== TG 51:4 ==

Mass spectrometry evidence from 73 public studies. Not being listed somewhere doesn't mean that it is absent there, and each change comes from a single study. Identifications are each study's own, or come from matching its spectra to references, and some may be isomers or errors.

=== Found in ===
blood plasma (Homo sapiens) [14 studies]
liver (Mus musculus) [7 studies]
blood serum (Homo sapiens) [6 studies]
blood plasma (Rattus norvegicus) [4 studies]
subcutaneous adipose tissue (Homo sapiens) [3 studies]
blood plasma (Mus musculus) [3 studies]
sciatic nerve (Mus musculus) [3 studies]
visceral adipose tissue (Homo sapiens) [2 studies]
liver (Homo sapiens) [2 studies]
skeletal muscle (Mus musculus) [2 studies]
lung airways (Mus musculus) [2 studies]
liver (Rattus norvegicus) [2 studies]
eggs (Aedes albopictus) [1 study]
bulb (Allium sativum) [1 study]
seed (Arabidopsis thaliana) [1 study]
duodenum (Canis lupus familiaris) [1 study]
ileum (Canis lupus familiaris) [1 study]
adipocytes (Homo sapiens) [1 study]
Huh7 cells (Homo sapiens) [1 study]
Huh-7 Lok cells (Homo sapiens) [1 study]
GSC 8-11 cells (Homo sapiens) [1 study]
pancreatic cyst fluid (Homo sapiens) [1 study]
K562 cells (Homo sapiens) [1 study]
tongue (Homo sapiens) [1 study]
breast milk (Homo sapiens) [1 study]
prostate (Homo sapiens) [1 study]
stool (Homo sapiens) [1 study]
aortic valve (Homo sapiens) [1 study]
Hep3B cells (Homo sapiens) [1 study]
juvenile whole animal (Metacarcinus magister) [1 study]
cecal contents (Mus musculus) [1 study]
proximal small intestine (Mus musculus) [1 study]
distal small intestine (Mus musculus) [1 study]
dorsal root ganglion (Mus musculus) [1 study]
macrophages (Mus musculus) [1 study]
epididymal adipose tissue (Mus musculus) [1 study]
cerebral cortex (Mus musculus) [1 study]
kidney (Mus musculus) [1 study]
blood serum (Mus musculus) [1 study]
blood serum (Mus musculus with Toxoplasma gondii) [1 study]
heart (Mus musculus) [1 study]
MC38 tumor (Mus musculus) [1 study]
visceral adipose tissue (Mus musculus) [1 study]
feces (Mus musculus) [1 study]
leaf (Ocimum basilicum) [1 study]
supraspinatus muscle (Rattus norvegicus) [1 study]
distal colon (Rattus norvegicus) [1 study]
colon (Rattus norvegicus) [1 study]
intestinal neoplasm (Rattus norvegicus) [1 study]
blood serum (Rattus norvegicus) [1 study]
gastrocnemius muscle (Rattus norvegicus) [1 study]
heart (Rattus norvegicus) [1 study]
kidney (Rattus norvegicus) [1 study]
lung (Rattus norvegicus) [1 study]
fruit (Solanum lycopersicum) [1 study]
feces (microbial community with Homo sapiens) [1 study]

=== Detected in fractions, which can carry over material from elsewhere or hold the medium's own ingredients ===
culture medium (Homo sapiens) [1 study]

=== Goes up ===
db/db diabetic vs db/m control [blood plasma of mice]: 2-fold (n=5)
fish oil vs no fish oil, without tumor [distal colon of rats]: 1.9-fold (n=3)
fish oil vs no fish oil, with tumor [distal colon of rats]: 3.3-fold (n=3)
high-fat diet vs control diet, at 16 weeks [dorsal root ganglia of male C57BL/6 mice]: 4.4-fold (n=10)
high-fat diet vs control diet, at 24 weeks [dorsal root ganglia of male C57BL/6 mice]: 3.2-fold (n=10)
oleic acid (24 h) vs basal medium, in wild-type PNPLA3 cells [human Hep3B cells expressing wild-type PNPLA3]: 1.7-fold (n=12)
oleic acid (24 h) vs basal medium, in PNPLA3(I148M) cells [human Hep3B cells expressing PNPLA3(I148M)]: 2-fold (n=12)
PFOA vs vehicle [liver of female humanized PPARa mice]: 1.8-fold (n=6)
PFOA vs vehicle [liver of male humanized PPARa mice]: 5.3-fold (n=5)
high-fat diet vs control diet after lactation, control diet from mother and during lactation [liver of adult male C57BL/6JRcc mice]: 2.2-fold (n=3)
maternal high-fat diet vs maternal control diet, offspring on control diet [liver of adult male C57BL/6 mice]: 4.7-fold (n=5)
high-fat diet for mother and offspring vs control diet for both [liver of adult male C57BL/6 mice]: 9.5-fold (n=4)
obese vs lean, subcutaneous depot [subcutaneous white adipose tissue pools from humans]: 1.9-fold (n=3)

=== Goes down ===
high-fat diet vs control diet, at 16 weeks [blood plasma of male C57BL/6 mice]: 1.9-fold (n=10)
high-fat diet vs control diet, at 24 weeks [blood plasma of male C57BL/6 mice]: 1.8-fold (n=8)
lauric acid-rich diet vs normal chow, both with vehicle [plasma of female mice with experimental autoimmune encephalomyelitis]: 7.4-fold (n=9)
aged (112 weeks) vs young (8 weeks) [cerebral cortex of male C57BL/6J mice]: 1.7-fold (n=5)
tumor vs no tumor, without fish oil [distal colon of rats]: 2.5-fold (n=3)
diet reversal to 10% fat vs continued high-fat diet, at 24 weeks [dorsal root ganglia of male C57BL/6 mice]: 3-fold (n=10)
diet reversal to 10% fat vs continued high-fat diet, both with streptozotocin, at 24 weeks [dorsal root ganglia of male C57BL/6 mice]: 2.2-fold (n=10)
8 weeks of endurance training vs sedentary control [heart of adult male F344 rats]: 1.6-fold (n=5)
macrophage Hif1a knockout vs wild type, maternal high-fat diet and control diet for offspring [liver of adult male C57BL/6 mice]: 6.6-fold (n=5)
house dust mite sensitization vs saline, filtered air [microdissected lung airways of adult male BALB/c mice]: 1.8-fold (n=8)
high fat diet vs control diet [visceral adipose tissue of C57BL/6 mice bearing MC38 tumors]: 1.8-fold (n=5)